## UPF0664 stress-induced protein C29B12.11c (SPAC29B12.11c), Schizosaccharomyces pombe

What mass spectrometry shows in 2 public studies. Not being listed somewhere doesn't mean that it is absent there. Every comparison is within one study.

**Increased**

* phosphate-free medium for 8 h vs before starvation [Schizosaccharomyces pombe whole-cell lysates]: 1.8x
* phosphate-free medium for 12 h vs before starvation [Schizosaccharomyces pombe whole-cell lysates]: 2.1x
* phosphate-free medium for 24 h vs before starvation [Schizosaccharomyces pombe whole-cell lysates]: 2.1x
* phosphate starvation for 12 h vs phosphate-replete medium [culture medium of Schizosaccharomyces pombe cells grown in defined synthetic medium for 12 h]: 7.2x (n=3)